**Aconitate hydratase (Amuc_0904), Akkermansia muciniphila**

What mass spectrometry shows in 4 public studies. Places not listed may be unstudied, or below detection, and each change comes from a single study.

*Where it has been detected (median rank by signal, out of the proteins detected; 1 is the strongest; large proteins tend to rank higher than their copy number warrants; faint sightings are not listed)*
• cultured cells | no. 100 of 1100 (2 studies, 65 to 140)
• feces (Mus musculus with Bacteroides caecimuris with Akkermansia muciniphila) | no. 2600 of 3900 (1 study)

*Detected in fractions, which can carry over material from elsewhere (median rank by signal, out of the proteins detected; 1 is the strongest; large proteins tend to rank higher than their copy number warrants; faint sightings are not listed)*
• cultured cells, EV-free supernatant | no. 92 of 1000 (1 study)

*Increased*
• added Akkermansia muciniphila vs Bacteroides caecimuris alone, in control mice — feces of gnotobiotic mice colonized with Bacteroides caecimuris — quantified only in wild type, +Akkermansia (n=6)

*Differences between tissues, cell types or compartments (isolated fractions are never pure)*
• extracellular vesicles vs EV-free supernatant — secreted fractions of Akkermansia muciniphila culture medium — 3000× lower (n=3)